# SHexCer 18:1;O2/25:1

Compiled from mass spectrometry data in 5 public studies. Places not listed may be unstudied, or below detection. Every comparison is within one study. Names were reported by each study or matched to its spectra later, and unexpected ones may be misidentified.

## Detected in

* medulla (Mus musculus): 2 studies
* pons (Mus musculus): 2 studies
* superior frontal grey matter (Homo sapiens): 1 study
* superior frontal white matter (Homo sapiens): 1 study
* superior parietal grey matter (Homo sapiens): 1 study
* superior parietal white matter (Homo sapiens): 1 study
* hippocampus (Homo sapiens): 1 study
* cerebral cortex (Mus musculus): 1 study
* cerebellum (Mus musculus): 1 study
* hippocampus (Mus musculus): 1 study
* hypothalamus (Mus musculus): 1 study
* midbrain (Mus musculus): 1 study
* olfactory bulb (Mus musculus): 1 study
* thalamus (Mus musculus): 1 study
* basal ganglia (Mus musculus): 1 study
* cerebrum (Mus musculus): 1 study
* spinal cord (Mus musculus): 1 study

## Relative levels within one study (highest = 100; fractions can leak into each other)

* Mus musculus: thalamus 100, medulla 99, pons 93, midbrain 81, down to olfactory bulb 27

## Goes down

* cerebrum of adult CST fl/fl mice | sulfatide deficiency vs control | 2.3x (n=6)
* cerebrum of adult CST fl/fl mice | sulfatide deficiency vs control, both Trem2 knockout | 2.7x (n=4)
* postmortem superior frontal white matter of human brain | FTD with GRN mutation vs controls | 2x (n=6)